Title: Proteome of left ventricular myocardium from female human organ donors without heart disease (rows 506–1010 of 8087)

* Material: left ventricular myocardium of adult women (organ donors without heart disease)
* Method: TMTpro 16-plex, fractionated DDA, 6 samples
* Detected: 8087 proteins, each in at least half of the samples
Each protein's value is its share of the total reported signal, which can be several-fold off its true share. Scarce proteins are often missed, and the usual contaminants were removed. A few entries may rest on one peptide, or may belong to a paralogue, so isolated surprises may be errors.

Rank	Symbol	Protein name	Abundance (%)
506	CES2	Cocaine esterase	0.032
507	ALDH7A1	Alpha-aminoadipic semialdehyde dehydrogenase	0.032
508	DCXR	L-xylulose reductase	0.032
509	PPP1R12B	Protein phosphatase 1 regulatory subunit 12B	0.032
510	NSFL1C	NSFL1 cofactor p47	0.032
511	PDP1	[Pyruvate dehydrogenase [acetyl-transferring]]-phosphatase 1, mitochondrial	0.032
512	RPL5	Large ribosomal subunit protein uL18	0.032
513	PDLIM1	PDZ and LIM domain protein 1	0.032
514	TPR	Nucleoprotein TPR	0.032
515	CKAP4	Cytoskeleton-associated protein 4	0.032
516	DDB1	DNA damage-binding protein 1	0.032
517	RPS9	Small ribosomal subunit protein uS4	0.032
518	KLHL41	Kelch-like protein 41	0.032
519	HIBADH	3-hydroxyisobutyrate dehydrogenase, mitochondrial	0.032
520	LMAN1	Protein ERGIC-53	0.032
521	KNG1	Kininogen-1	0.032
522	HYOU1	Hypoxia up-regulated protein 1	0.032
523	ACTA1	Actin, alpha skeletal muscle	0.031
524	PARP1	Poly [ADP-ribose] polymerase 1	0.031
525	TJP2	Tight junction protein 2	0.031
526	LARS1	Leucine--tRNA ligase, cytoplasmic	0.031
527	ATP1B1	Sodium/potassium-transporting ATPase subunit beta-1	0.031
528	ACADSB	Short/branched chain specific acyl-CoA dehydrogenase, mitochondrial	0.031
529	HDHD5	Haloacid dehalogenase-like hydrolase domain-containing 5	0.031
530	AKAP12	A-kinase anchor protein 12	0.031
531	PSME1	Proteasome activator complex subunit 1	0.031
532	TIMM44	Mitochondrial import inner membrane translocase subunit TIM44	0.031
533	FECH	Ferrochelatase, mitochondrial	0.031
534	USO1	General vesicular transport factor p115	0.031
535	EPB41L2	Band 4.1-like protein 2	0.031
536	GLO1	Lactoylglutathione lyase	0.031
537	CAPN1	Calpain-1 catalytic subunit	0.031
538	MYOZ2	Myozenin-2	0.031
539	PSMD3	26S proteasome non-ATPase regulatory subunit 3	0.031
540	CAMK2D	Calcium/calmodulin-dependent protein kinase type II subunit delta	0.031
541	TNXB	Tenascin-X	0.031
542	CLGN	Calmegin	0.031
543	RPL27	Large ribosomal subunit protein eL27	0.03
544	RARS1	Arginine--tRNA ligase, cytoplasmic	0.03
545	PNPT1	Polyribonucleotide nucleotidyltransferase 1, mitochondrial	0.03
546	PHKB	Phosphorylase b kinase regulatory subunit beta	0.03
547	IARS1	Isoleucine--tRNA ligase, cytoplasmic	0.03
548	GFM1	Elongation factor G, mitochondrial	0.03
549	ABHD10	Palmitoyl-protein thioesterase ABHD10, mitochondrial	0.03
550	EEF1G	Elongation factor 1-gamma	0.03
551	LMNB2	Lamin-B2	0.03
552	KARS1	Lysine--tRNA ligase	0.03
553	MLYCD	Malonyl-CoA decarboxylase, mitochondrial	0.03
554	OPLAH	5-oxoprolinase	0.03
555	GYG1	Glycogenin-1	0.03
556	GSTM2	Glutathione S-transferase Mu 2	0.03
557	COQ8A	Atypical kinase COQ8A, mitochondrial	0.03
558	FN3K	Fructosamine-3-kinase	0.03
559	ABLIM1	Actin-binding LIM protein 1	0.03
560	ATAD1	Outer mitochondrial transmembrane helix translocase	0.029
561	EEF1D	Elongation factor 1-delta	0.029
562	NDUFS5	NADH dehydrogenase [ubiquinone] iron-sulfur protein 5	0.029
563	H4C1	Histone H4	0.029
564	VPS35	Vacuolar protein sorting-associated protein 35	0.029
565	AGK	Acylglycerol kinase, mitochondrial	0.029
566	HSP90AB1	Heat shock protein HSP 90-beta	0.029
567	ALDH3A2	Aldehyde dehydrogenase family 3 member A2	0.029
568	PSMC3	26S proteasome regulatory subunit 6A	0.029
569	VAPA	Vesicle-associated membrane protein-associated protein A	0.029
570	LRRC47	Leucine-rich repeat-containing protein 47	0.029
571	RPS21	Small ribosomal subunit protein eS21	0.029
572	CAV1	Caveolin-1	0.029
573	CISD1	CDGSH iron-sulfur domain-containing protein 1	0.029
574	LMOD2	Leiomodin-2	0.029
575	BCAP31	B-cell receptor-associated protein 31	0.029
576	SOD1	Superoxide dismutase [Cu-Zn]	0.029
577	PMPCA	Mitochondrial-processing peptidase subunit alpha	0.029
578	DARS2	Aspartate--tRNA ligase, mitochondrial	0.029
579	L2HGDH	L-2-hydroxyglutarate dehydrogenase, mitochondrial	0.029
580	MYO18B	Unconventional myosin-XVIIIb	0.029
581	SLK	STE20-like serine/threonine-protein kinase	0.029
582	IMPA1	Inositol monophosphatase 1	0.028
583	ITIH4	Inter-alpha-trypsin inhibitor heavy chain H4	0.028
584	ALDH1A1	Aldehyde dehydrogenase 1A1	0.028
585	GCN1	Stalled ribosome sensor GCN1	0.028
586	USP14	Ubiquitin carboxyl-terminal hydrolase 14	0.028
587	DHTKD1	2-oxoadipate dehydrogenase complex component E1	0.028
588	NDUFA13	NADH dehydrogenase [ubiquinone] 1 alpha subcomplex subunit 13	0.028
589	DSTN	Destrin	0.028
590	SVIL	Supervillin	0.028
591	MAPT	Microtubule-associated protein tau	0.028
592	TCP1	T-complex protein 1 subunit alpha	0.028
593	RAB7A	Ras-related protein Rab-7a	0.028
594	PLCL1	Inactive phospholipase C-like protein 1	0.028
595	SPG7	Mitochondrial inner membrane m-AAA protease component paraplegin	0.028
596	BAG3	BAG family molecular chaperone regulator 3	0.028
597	PLS3	Plastin-3	0.028
598	XPNPEP1	Xaa-Pro aminopeptidase 1	0.028
599	SEPTIN9	Septin-9	0.028
600	SEPTIN2	Septin-2	0.028
601	NLRX1	NLR family member X1	0.028
602	ANXA7	Annexin A7	0.028
603	APOBEC2	C->U-editing enzyme APOBEC-2	0.028
604	RPL10A	Large ribosomal subunit protein uL1	0.028
605	ADHFE1	Hydroxyacid-oxoacid transhydrogenase, mitochondrial	0.028
606	CCT6A	T-complex protein 1 subunit zeta	0.028
607	DTNA	Dystrobrevin alpha	0.027
608	PHPT1	14 kDa phosphohistidine phosphatase	0.027
609	INPP4B	Inositol polyphosphate 4-phosphatase type II	0.027
610	ACAD9	Complex I assembly factor ACAD9, mitochondrial	0.027
611	ADSS1	Adenylosuccinate synthetase isozyme 1	0.027
612	GARS1	Glycine--tRNA ligase	0.027
613	PAFAH1B1	Platelet-activating factor acetylhydrolase IB subunit beta	0.027
614	CAND1	Cullin-associated NEDD8-dissociated protein 1	0.027
615	PDK2	[Pyruvate dehydrogenase (acetyl-transferring)] kinase isozyme 2, mitochondrial	0.027
616	CSE1L	Exportin-2	0.027
617	RPS8	Small ribosomal subunit protein eS8	0.027
618	ACYP2	Acylphosphatase-2	0.027
619	SEC31A	Protein transport protein Sec31A	0.027
620	RPL21	Large ribosomal subunit protein eL21	0.027
621	CALD1	Caldesmon	0.027
622	LIMCH1	LIM and calponin homology domains-containing protein 1	0.027
623	TUBA8	Tubulin alpha-8 chain	0.027
624	LRG1	Leucine-rich alpha-2-glycoprotein	0.027
625	PPIB	Peptidyl-prolyl cis-trans isomerase B	0.027
626	IPO5	Importin-5	0.027
627	NUMA1	Nuclear mitotic apparatus protein 1	0.027
628	ATP2B4	Plasma membrane calcium-transporting ATPase 4	0.027
629	GSTM3	Glutathione S-transferase Mu 3	0.027
630	LRPAP1	Alpha-2-macroglobulin receptor-associated protein	0.027
631	MCCC1	Methylcrotonoyl-CoA carboxylase subunit alpha, mitochondrial	0.027
632	SGCG	Gamma-sarcoglycan	0.027
633	ESD	S-formylglutathione hydrolase	0.026
634	CBR1	Carbonyl reductase [NADPH] 1	0.026
635	ILVBL	2-hydroxyacyl-CoA lyase 2	0.026
636	PALLD	Palladin	0.026
637	MRPS22	Small ribosomal subunit protein mS22	0.026
638	CAMK2B	Calcium/calmodulin-dependent protein kinase type II subunit beta	0.026
639	RDX	Radixin	0.026
640	RPL28	Large ribosomal subunit protein eL28	0.026
641	EIF4H	Eukaryotic translation initiation factor 4H	0.026
642	RPL32	Large ribosomal subunit protein eL32	0.026
643	ITIH2	Inter-alpha-trypsin inhibitor heavy chain H2	0.026
644	PRKAR2A	cAMP-dependent protein kinase type II-alpha regulatory subunit	0.026
645	MYH3	Myosin-3	0.026
646	DNAJA4	DnaJ homolog subfamily A member 4	0.026
647	PPP5C	Serine/threonine-protein phosphatase 5	0.026
648	DYNC1LI1	Cytoplasmic dynein 1 light intermediate chain 1	0.026
649	CAND2	Cullin-associated NEDD8-dissociated protein 2	0.026
650	PSMC6	26S proteasome regulatory subunit 10B	0.026
651	AUH	Methylglutaconyl-CoA hydratase, mitochondrial	0.026
652	TPP2	Tripeptidyl-peptidase 2	0.026
653	SND1	Staphylococcal nuclease domain-containing protein 1	0.026
654	PPIA	Peptidyl-prolyl cis-trans isomerase A	0.026
655	COL1A1	Collagen alpha-1(I) chain	0.025
656	NAXE	NAD(P)H-hydrate epimerase	0.025
657	PA2G4	Proliferation-associated protein 2G4	0.025
658	PPA1	Inorganic pyrophosphatase	0.025
659	PPIL1	Peptidyl-prolyl cis-trans isomerase-like 1	0.025
660	SLC27A6	Long-chain fatty acid transport protein 6	0.025
661	RPL7	Large ribosomal subunit protein uL30	0.025
662	NDUFB7	NADH dehydrogenase [ubiquinone] 1 beta subcomplex subunit 7	0.025
663	GDI1	Rab GDP dissociation inhibitor alpha	0.025
664	IDE	Insulin-degrading enzyme	0.025
665	RPS11	Small ribosomal subunit protein uS17	0.025
666	AHCY	Adenosylhomocysteinase	0.025
667	SBDS	Ribosome maturation protein SBDS	0.025
668	IGF2R	Cation-independent mannose-6-phosphate receptor	0.025
669	ANK2	Ankyrin-2	0.025
670	SERPINB1	Leukocyte elastase inhibitor	0.025
671	NPM1	Nucleophosmin	0.025
672	RPS19	Small ribosomal subunit protein eS19	0.025
673	CBR4	3-oxoacyl-[acyl-carrier-protein] reductase	0.025
674	NDUFA2	NADH dehydrogenase [ubiquinone] 1 alpha subcomplex subunit 2	0.025
675	VTN	Vitronectin	0.025
676	CLUH	Clustered mitochondria protein homolog	0.025
677	F2	Prothrombin	0.025
678	CALU	Calumenin	0.025
679	DCTN2	Dynactin subunit 2	0.025
680	PURA	Transcriptional activator protein Pur-alpha	0.025
681	VPS13C	Intermembrane lipid transfer protein VPS13C	0.025
682	YWHAZ	14-3-3 protein zeta/delta	0.024
683	BLVRB	Flavin reductase (NADPH)	0.024
684	PGP	Glycerol-3-phosphate phosphatase	0.024
685	RABGAP1L		0.024
686	ANXA1	Annexin A1	0.024
687	SH3GLB1	Endophilin-B1	0.024
688	BCAM	Basal cell adhesion molecule	0.024
689	TKT	Transketolase	0.024
690	AKR1A1	Aldo-keto reductase family 1 member A1	0.024
691	ARHGAP1	Rho GTPase-activating protein 1	0.024
692	TXNL1	Thioredoxin-like protein 1	0.024
693	CACNA2D1	Voltage-dependent calcium channel subunit alpha-2/delta-1	0.024
694	DHX9	ATP-dependent RNA helicase A	0.024
695	PRELP	Prolargin	0.024
696	TPT1	Translationally-controlled tumor protein	0.024
697	LDHD	Probable D-lactate dehydrogenase, mitochondrial	0.024
698	ILF3	Interleukin enhancer-binding factor 3	0.024
699	COQ6	Ubiquinone biosynthesis monooxygenase COQ6, mitochondrial	0.024
700	SGCD	Delta-sarcoglycan	0.024
701	NUTF2	Nuclear transport factor 2	0.024
702	CUL5	Cullin-5	0.024
703	TST	Thiosulfate sulfurtransferase	0.024
704	CTNND1	Catenin delta-1	0.024
705	PARVA	Alpha-parvin	0.024
706	OCIAD1	OCIA domain-containing protein 1	0.024
707	DNAJA2	DnaJ homolog subfamily A member 2	0.024
708	SARS1	Serine--tRNA ligase, cytoplasmic	0.024
709	HDLBP	Vigilin	0.024
710	RPL17	Large ribosomal subunit protein uL22	0.024
711	HEXB	Beta-hexosaminidase subunit beta	0.024
712	AAMDC	Mth938 domain-containing protein	0.024
713	SERPING1	Plasma protease C1 inhibitor	0.024
714	PDE3A	cGMP-inhibited 3',5'-cyclic phosphodiesterase 3A	0.024
715	ALAD	Delta-aminolevulinic acid dehydratase	0.023
716	FABP4	Fatty acid-binding protein, adipocyte	0.023
717	MVP	Major vault protein	0.023
718	GRPEL1	GrpE protein homolog 1, mitochondrial	0.023
719	NUDC	Nuclear migration protein nudC	0.023
720	C1QBP	Complement component 1 Q subcomponent-binding protein, mitochondrial	0.023
721	MYL7	Myosin regulatory light chain 2, atrial isoform	0.023
722	CD59	CD59 glycoprotein	0.023
723	SUOX	Sulfite oxidase, mitochondrial	0.023
724	MRPS31	Small ribosomal subunit protein mS31	0.023
725	PSMA4	Proteasome subunit alpha type-4	0.023
726	VCAN	Versican core protein	0.023
727	EPS15L1	Epidermal growth factor receptor substrate 15-like 1	0.023
728	VAPB	Vesicle-associated membrane protein-associated protein B/C	0.023
729	HDGF	Hepatoma-derived growth factor	0.023
730	PDPR	Pyruvate dehydrogenase phosphatase regulatory subunit, mitochondrial	0.023
731	RDH13	Retinol dehydrogenase 13	0.023
732	SCP2	Sterol carrier protein 2	0.023
733	SEPTIN7	Septin-7	0.023
734	PSMD13	26S proteasome non-ATPase regulatory subunit 13	0.023
735	ITGAV	Integrin alpha-V	0.023
736	NANS	N-acetylneuraminate-9-phosphate synthase	0.023
737	MAT2A	S-adenosylmethionine synthase isoform type-2	0.023
738	PSMC5	26S proteasome regulatory subunit 8	0.022
739	OPTN	Optineurin	0.022
740	POR	NADPH--cytochrome P450 reductase	0.022
741	PABPC4	Polyadenylate-binding protein 4	0.022
742	SHMT2	Serine hydroxymethyltransferase, mitochondrial	0.022
743	LACTB	Serine beta-lactamase-like protein LACTB, mitochondrial	0.022
744	NONO	Non-POU domain-containing octamer-binding protein	0.022
745	RTN4	Reticulon-4	0.022
746	GLOD4	Glyoxalase domain-containing protein 4	0.022
747	MTIF2	Translation initiation factor IF-2, mitochondrial	0.022
748	MRPS9	Small ribosomal subunit protein uS9m	0.022
749	UPF1	Regulator of nonsense transcripts 1	0.022
750	PMPCB	Mitochondrial-processing peptidase subunit beta	0.022
751	MTARC2	Mitochondrial amidoxime reducing component 2	0.022
752	ACLY	ATP-citrate synthase	0.022
753	CAPZB	F-actin-capping protein subunit beta	0.022
754	NDUFB11	NADH dehydrogenase [ubiquinone] 1 beta subcomplex subunit 11, mitochondrial	0.022
755	VPS29	Vacuolar protein sorting-associated protein 29	0.022
756	NDUFB8	NADH dehydrogenase [ubiquinone] 1 beta subcomplex subunit 8, mitochondrial	0.022
757	C5	Complement C5	0.022
758	HNRNPL	Heterogeneous nuclear ribonucleoprotein L	0.022
759	MAP1A	Microtubule-associated protein 1A	0.022
760	COX7B	Cytochrome c oxidase subunit 7B, mitochondrial	0.022
761	CDC37	Hsp90 co-chaperone Cdc37	0.022
762	RAB1A	Ras-related protein Rab-1A	0.022
763	POSTN	Periostin	0.022
764	VWF	von Willebrand factor	0.022
765	ARHGDIA	Rho GDP-dissociation inhibitor 1	0.022
766	GOLGB1	Golgin subfamily B member 1	0.022
767	CAPN2	Calpain-2 catalytic subunit	0.022
768	ACAD8	Isobutyryl-CoA dehydrogenase, mitochondrial	0.022
769	PTPN11	Tyrosine-protein phosphatase non-receptor type 11	0.021
770	XRCC5	X-ray repair cross-complementing protein 5	0.021
771	LAMA4	Laminin subunit alpha-4	0.021
772	ANXA4	Annexin A4	0.021
773	CRIP1	Cysteine-rich protein 1	0.021
774	RPL19	Large ribosomal subunit protein eL19	0.021
775	ACTR2	Actin-related protein 2	0.021
776	RNPEP	Aminopeptidase B	0.021
777	EIF3B	Eukaryotic translation initiation factor 3 subunit B	0.021
778	AIMP1	Aminoacyl tRNA synthase complex-interacting multifunctional protein 1	0.021
779	UFD1	Ubiquitin recognition factor in ER-associated degradation protein 1	0.021
780	GPT	Alanine aminotransferase 1	0.021
781	HNRNPR	Heterogeneous nuclear ribonucleoprotein R	0.021
782	AFM	Afamin	0.021
783	NFS1	Cysteine desulfurase	0.021
784	PTGR2	Prostaglandin reductase 2	0.021
785	CTTN	Src substrate cortactin	0.021
786	NDUFA3	NADH dehydrogenase [ubiquinone] 1 alpha subcomplex subunit 3	0.021
787	TNC	Tenascin	0.021
788	SAMHD1	Deoxynucleoside triphosphate triphosphohydrolase SAMHD1	0.021
789	PPP1R12C	Protein phosphatase 1 regulatory subunit 12C	0.021
790	TFAM	Transcription factor A, mitochondrial	0.021
791	ISCU	Iron-sulfur cluster assembly enzyme ISCU	0.021
792	ESYT1	Extended synaptotagmin-1	0.021
793	PSMA6	Proteasome subunit alpha type-6	0.021
794	HNRNPUL2	Heterogeneous nuclear ribonucleoprotein U-like protein 2	0.021
795	PPP1R13L	RelA-associated inhibitor	0.021
796	TPP1	Tripeptidyl-peptidase 1	0.021
797	MYH13	Myosin-13	0.021
798	LPP	Lipoma-preferred partner	0.021
799	COQ7	NADPH-dependent 3-demethoxyubiquinone 3-hydroxylase, mitochondrial	0.021
800	S100A9	Protein S100-A9	0.021
801	BPNT1	3'(2'),5'-bisphosphate nucleotidase 1	0.021
802	MIPEP	Mitochondrial intermediate peptidase	0.021
803	RAN	GTP-binding nuclear protein Ran	0.021
804	RRAS	Ras-related protein R-Ras	0.021
805	MYL6	Myosin light polypeptide 6	0.021
806	ROCK2	Rho-associated protein kinase 2	0.021
807	NID1	Nidogen-1	0.021
808	GART	Trifunctional purine biosynthetic protein adenosine-3	0.021
809	COQ3	Ubiquinone biosynthesis O-methyltransferase, mitochondrial	0.02
810	EIF4B	Eukaryotic translation initiation factor 4B	0.02
811	ARCN1	Coatomer subunit delta	0.02
812	RPL9	Large ribosomal subunit protein uL6	0.02
813	PSMB7	Proteasome subunit beta type-7	0.02
814	MYLK3	Myosin light chain kinase 3	0.02
815	SPHKAP	A-kinase anchor protein SPHKAP	0.02
816	HSPH1	Heat shock protein 105 kDa	0.02
817	GPD2	Glycerol-3-phosphate dehydrogenase, mitochondrial	0.02
818	TFRC	Transferrin receptor protein 1	0.02
819	RPS18	Small ribosomal subunit protein uS13	0.02
820	PSMB2	Proteasome subunit beta type-2	0.02
821	SMYD2	N-lysine methyltransferase SMYD2	0.02
822	TARS1	Threonine--tRNA ligase 1, cytoplasmic	0.02
823	SYNCRIP	Heterogeneous nuclear ribonucleoprotein Q	0.02
824	PPP1R7	Protein phosphatase 1 regulatory subunit 7	0.02
825	UACA	Uveal autoantigen with coiled-coil domains and ankyrin repeats	0.02
826	CAP2	Adenylyl cyclase-associated protein 2	0.02
827	ATP5ME	ATP synthase F(0) complex subunit e, mitochondrial	0.02
828	PRXL2A	Peroxiredoxin-like 2A	0.02
829	AZGP1	Zinc-alpha-2-glycoprotein	0.02
830	TOM1L2	TOM1-like protein 2	0.02
831	APOOL	MICOS complex subunit MIC27	0.02
832	BPHL	Serine hydrolase BPHL	0.02
833	TRIM28	Transcription intermediary factor 1-beta	0.02
834	HNRNPD	Heterogeneous nuclear ribonucleoprotein D0	0.02
835	YARS1	Tyrosine--tRNA ligase, cytoplasmic	0.02
836	MRPS36		0.02
837	FIS1	Mitochondrial fission 1 protein	0.02
838	NEK7	Serine/threonine-protein kinase Nek7	0.02
839	MTCH2	Mitochondrial carrier homolog 2	0.02
840	RPLP2	Large ribosomal subunit protein P2	0.02
841	LIMS1	LIM and senescent cell antigen-like-containing domain protein 1	0.02
842	CNN1	Calponin-1	0.02
843	SNRNP200	U5 small nuclear ribonucleoprotein 200 kDa helicase	0.02
844	COBL	Protein cordon-bleu	0.02
845	CLU	Clusterin	0.02
846	SMPX	Small muscular protein	0.02
847	ROCK1	Rho-associated protein kinase 1	0.02
848	GPD1	Glycerol-3-phosphate dehydrogenase [NAD(+)], cytoplasmic	0.02
849	UBA3	NEDD8-activating enzyme E1 catalytic subunit	0.02
850	ITIH1	Inter-alpha-trypsin inhibitor heavy chain H1	0.02
851	AKR7A2	Aflatoxin B1 aldehyde reductase member 2	0.02
852	CUL4A	Cullin-4A	0.02
853	CAPNS1	Calpain small subunit 1	0.019
854	MTX1	Metaxin-1	0.019
855	SCCPDH	Saccharopine dehydrogenase-like oxidoreductase	0.019
856	TMLHE	Trimethyllysine dioxygenase, mitochondrial	0.019
857	CTSB	Cathepsin B	0.019
858	ABAT	4-aminobutyrate aminotransferase, mitochondrial	0.019
859	NDUFB5	NADH dehydrogenase [ubiquinone] 1 beta subcomplex subunit 5, mitochondrial	0.019
860	NIT2	Omega-amidase NIT2	0.019
861	JPH2	Junctophilin-2	0.019
862	PSMA7	Proteasome subunit alpha type-7	0.019
863	ACSS3	Acyl-CoA synthetase short-chain family member 3, mitochondrial	0.019
864	MRPS34	Small ribosomal subunit protein mS34	0.019
865	LCP1	Plastin-2	0.019
866	EIF5B	Eukaryotic translation initiation factor 5B	0.019
867	RPL12	Large ribosomal subunit protein uL11	0.019
868	SGCA	Alpha-sarcoglycan	0.019
869	NARS1	Asparagine--tRNA ligase, cytoplasmic	0.019
870	AMT	Aminomethyltransferase, mitochondrial	0.019
871	HEBP1	Heme-binding protein 1	0.019
872	ITGA6	Integrin alpha-6	0.019
873	FUBP1	Far upstream element-binding protein 1	0.019
874	CKAP5	Cytoskeleton-associated protein 5	0.019
875	PTCD3	Small ribosomal subunit protein mS39	0.019
876	NAA15	N-alpha-acetyltransferase 15, NatA auxiliary subunit	0.019
877	PGD	6-phosphogluconate dehydrogenase, decarboxylating	0.019
878	EIF2S2	Eukaryotic translation initiation factor 2 subunit 2	0.019
879	PDLIM3	PDZ and LIM domain protein 3	0.019
880	CD163	Scavenger receptor cysteine-rich type 1 protein M130	0.019
881	PSMD7	26S proteasome non-ATPase regulatory subunit 7	0.019
882	SLC9A3R2		0.019
883	TACO1	Translational activator of cytochrome c oxidase 1	0.019
884	FAM120A	Constitutive coactivator of PPAR-gamma-like protein 1	0.019
885	LANCL1	Glutathione S-transferase LANCL1	0.019
886	TXN	Thioredoxin	0.019
887	GLG1	Golgi apparatus protein 1	0.019
888	A1BG	Alpha-1B-glycoprotein	0.019
889	MIA3	Transport and Golgi organization protein 1 homolog	0.019
890	PFKFB2	6-phosphofructo-2-kinase/fructose-2,6-bisphosphatase 2	0.019
891	TBCA	Tubulin-specific chaperone A	0.019
892	HMOX2	Heme oxygenase 2	0.019
893	RPL3	Large ribosomal subunit protein uL3	0.019
894	RPL7A	Large ribosomal subunit protein eL8	0.019
895	CA1	Carbonic anhydrase 1	0.019
896	SLC44A2	Choline transporter-like protein 2	0.019
897	VARS1	Valine--tRNA ligase	0.019
898	HSPB6	Heat shock protein beta-6	0.019
899	RACK1	Small ribosomal subunit protein RACK1	0.019
900	MRPS5	Small ribosomal subunit protein uS5m	0.019
901	QDPR	Dihydropteridine reductase	0.019
902	TXNRD2	Thioredoxin reductase 2, mitochondrial	0.019
903	SKP1	S-phase kinase-associated protein 1	0.019
904	MCAM	Cell surface glycoprotein MUC18	0.018
905	IGHM	Immunoglobulin heavy constant mu	0.018
906	BLVRA	Biliverdin reductase A	0.018
907	TXLNB	Beta-taxilin	0.018
908	EML1	Echinoderm microtubule-associated protein-like 1	0.018
909	SPTA1	Spectrin alpha chain, erythrocytic 1	0.018
910	PPP1R12A	Protein phosphatase 1 regulatory subunit 12A	0.018
911	FKBP4	Peptidyl-prolyl cis-trans isomerase FKBP4	0.018
912	CLPB	Mitochondrial disaggregase	0.018
913	GET3	ATPase GET3	0.018
914	TBRG4	FAST kinase domain-containing protein 4	0.018
915	MRPS28	Small ribosomal subunit protein bS1m	0.018
916	USP7	Ubiquitin carboxyl-terminal hydrolase 7	0.018
917	COPB1	Coatomer subunit beta	0.018
918	SPAG9	C-Jun-amino-terminal kinase-interacting protein 4	0.018
919	S100A6	Protein S100-A6	0.018
920	COPS2	COP9 signalosome complex subunit 2	0.018
921	ERP29	Endoplasmic reticulum resident protein 29	0.018
922	CZIB	CXXC motif containing zinc binding protein	0.018
923	IGHA1	Immunoglobulin heavy constant alpha 1	0.018
924	SCO1	Protein SCO1 homolog, mitochondrial	0.018
925	F9	Coagulation factor IX	0.018
926	VBP1	Prefoldin subunit 3	0.018
927	AP2M1	AP-2 complex subunit mu	0.018
928	MAP3K20	Mitogen-activated protein kinase kinase kinase 20	0.018
929	RUVBL1	RuvB-like 1	0.018
930	RDH14	Retinol dehydrogenase 14	0.018
931	PHKA2	Phosphorylase b kinase regulatory subunit alpha, liver isoform	0.018
932	APEH	Acylamino-acid-releasing enzyme	0.018
933	STBD1	Starch-binding domain-containing protein 1	0.018
934	EIF2S1	Eukaryotic translation initiation factor 2 subunit 1	0.018
935	EML2	Echinoderm microtubule-associated protein-like 2	0.018
936	STRAP	Serine-threonine kinase receptor-associated protein	0.018
937	KANK2	KN motif and ankyrin repeat domain-containing protein 2	0.018
938	ISOC1	Isochorismatase domain-containing protein 1	0.018
939	MGST3	Glutathione S-transferase 3, mitochondrial	0.018
940	PLG	Plasminogen	0.018
941	BCL2L13	Bcl-2-like protein 13	0.018
942	PDIA6	Protein disulfide-isomerase A6	0.018
943	S100A13	Protein S100-A13	0.018
944	FYCO1	FYVE and coiled-coil domain-containing protein 1	0.018
945	SRI	Sorcin	0.018
946	ME3	NADP-dependent malic enzyme, mitochondrial	0.018
947	RMDN1	Regulator of microtubule dynamics protein 1	0.018
948	PSMB3	Proteasome subunit beta type-3	0.018
949	SYNPO2	Synaptopodin-2	0.018
950	TBC1D4	TBC1 domain family member 4	0.018
951	PRPF8	Pre-mRNA-processing-splicing factor 8	0.018
952	SYNE1	Nesprin-1	0.017
953	MTPN	Myotrophin	0.017
954	PANK4	4'-phosphopantetheine phosphatase	0.017
955	NDUFS6	NADH dehydrogenase [ubiquinone] iron-sulfur protein 6, mitochondrial	0.017
956	GSR	Glutathione reductase, mitochondrial	0.017
957	NIPSNAP3A	Protein NipSnap homolog 3A	0.017
958	RPS25	Small ribosomal subunit protein eS25	0.017
959	PACSIN2	Protein kinase C and casein kinase substrate in neurons protein 2	0.017
960	CAPZA2	F-actin-capping protein subunit alpha-2	0.017
961	AOC3	Amine oxidase [copper-containing] 3	0.017
962	COX17	Cytochrome c oxidase copper chaperone	0.017
963	HEBP2	Heme-binding protein 2	0.017
964	PLIN3	Perilipin-3	0.017
965	NAPRT	Nicotinate phosphoribosyltransferase	0.017
966	RPS16	Small ribosomal subunit protein uS9	0.017
967	PSMB1	Proteasome subunit beta type-1	0.017
968	NDUFV3	NADH dehydrogenase [ubiquinone] flavoprotein 3, mitochondrial	0.017
969	ACSF2	Medium-chain acyl-CoA ligase ACSF2, mitochondrial	0.017
970	RPS13	Small ribosomal subunit protein uS15	0.017
971	CLASP1	CLIP-associating protein 1	0.017
972	UBA6	Ubiquitin-like modifier-activating enzyme 6	0.017
973	RPS23	Small ribosomal subunit protein uS12	0.017
974	APPL1	DCC-interacting protein 13-alpha	0.017
975	FKBP3	Peptidyl-prolyl cis-trans isomerase FKBP3	0.017
976	TMEM43	Transmembrane protein 43	0.017
977	SIAE	Sialate O-acetylesterase	0.017
978	PRMT5	Protein arginine N-methyltransferase 5	0.017
979	NDRG2	Protein NDRG2	0.017
980	COPB2	Coatomer subunit beta'	0.017
981	RTN4IP1	NAD(P)H oxidoreductase RTN4IP1, mitochondrial	0.017
982	CORO1C	Coronin-1C	0.017
983	SARS2	Serine--tRNA ligase, mitochondrial	0.017
984	NDUFB1	NADH dehydrogenase [ubiquinone] 1 beta subcomplex subunit 1	0.017
985	RO60	RNA-binding protein RO60	0.017
986	COPS3	COP9 signalosome complex subunit 3	0.017
987	RPS12	Small ribosomal subunit protein eS12	0.017
988	PCBP1	Poly(rC)-binding protein 1	0.017
989	MRPS27	Small ribosomal subunit protein mS27	0.017
990	TXN2	Thioredoxin, mitochondrial	0.017
991	SPATA20	Spermatogenesis-associated protein 20	0.017
992	TRDN	Triadin	0.017
993	STRN	Striatin	0.017
994	ARPC2	Actin-related protein 2/3 complex subunit 2	0.017
995	STAT3	Signal transducer and activator of transcription 3	0.017
996	HBD	Hemoglobin subunit delta	0.017
997	CA2	Carbonic anhydrase 2	0.017
998	PDK1	[Pyruvate dehydrogenase (acetyl-transferring)] kinase isozyme 1, mitochondrial	0.017
999	RTRAF	RNA transcription, translation and transport factor protein	0.017
1000	TOLLIP	Toll-interacting protein	0.017
1001	PTGES3	Prostaglandin E synthase 3	0.017
1002	TATDN1	Deoxyribonuclease TATDN1	0.017
1003	VAT1	Synaptic vesicle membrane protein VAT-1 homolog	0.017
1004	S100A4	Protein S100-A4	0.017
1005	C6	Complement component C6	0.017
1006	LMNB1	Lamin-B1	0.017
1007	DSG2	Desmoglein-2	0.017
1008	CUL2	Cullin-2	0.016
1009	COPS4	COP9 signalosome complex subunit 4	0.016
1010	ATP6V1A	V-type proton ATPase catalytic subunit A	0.016